**Metabolite changes in postmortem cerebellum in fragile X-associated tremor/ataxia syndrome**

FXTAS is a late-onset neurodegenerative disorder of carriers of an FMR1 premutation, an expansion of about 55–200 CGG repeats. It is thought to arise partly from toxicity of the expanded-repeat FMR1 RNA, and it is marked by intranuclear inclusions in neurons and glia. Frozen postmortem cerebellum from donors with FXTAS was compared with that of control donors without FXTAS by untargeted GC-TOF mass spectrometry.

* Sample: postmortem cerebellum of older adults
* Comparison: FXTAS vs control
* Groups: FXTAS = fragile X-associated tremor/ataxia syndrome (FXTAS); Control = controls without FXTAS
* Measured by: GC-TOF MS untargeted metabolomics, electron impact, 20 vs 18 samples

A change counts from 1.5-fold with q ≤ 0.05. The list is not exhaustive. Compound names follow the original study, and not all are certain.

Of 168 compounds tested, none was higher and 1 lower in “FXTAS” than in “Control”.

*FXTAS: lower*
Molecule	Factor	Same direction in	q
Oleamide	2.1x	18/20	0.006

Oleamide is a primary fatty acid amide that accumulates in cerebrospinal fluid during sleep deprivation and acts on cannabinoid and serotonin receptor signalling. Postmortem interval, agonal state and the medication history of the donors can all influence small-molecule levels in brain tissue.